**Drosophila melanogaster GNBP3, Gram-negative bacteria-binding protein 3**

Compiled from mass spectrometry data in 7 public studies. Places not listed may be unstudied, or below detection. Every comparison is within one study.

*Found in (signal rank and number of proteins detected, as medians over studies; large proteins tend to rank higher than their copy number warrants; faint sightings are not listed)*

prepupa | #2500 of 6900 (1 study)
head | #2500 of 5800 (2 studies, 2200 to 2800)
larva | #2400 of 5100 (2 studies, 1900 to 2900)

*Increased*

dissected guts of adult female Drosophila melanogaster | P. entomophila infection (16 h) vs uninfected | 1.9-fold (n=5)

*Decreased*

wing imaginal discs of third-instar larvae of Drosophila melanogaster | RpS3 heterozygous mutant vs wild type | 1.6-fold (n=3)

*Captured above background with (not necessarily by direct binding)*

biotinylated proteins pulled down from larval hemolymph of Drosophila melanogaster expressing a biotin ligase in the fat body | Golgi Mgat2-TurboID vs cytosolic V5-TurboID | 36-fold (n=3)
biotinylated proteins pulled down from larval hemolymph of Drosophila melanogaster expressing a biotin ligase in the fat body | Golgi Mgat2-TurboID vs lacZ control without TurboID | 23-fold (n=3)
biotinylated proteins pulled down from larval hemolymph of Drosophila melanogaster expressing a biotin ligase in the fat body | ER BirA*G3-ER vs lacZ control without TurboID | 41-fold (n=3)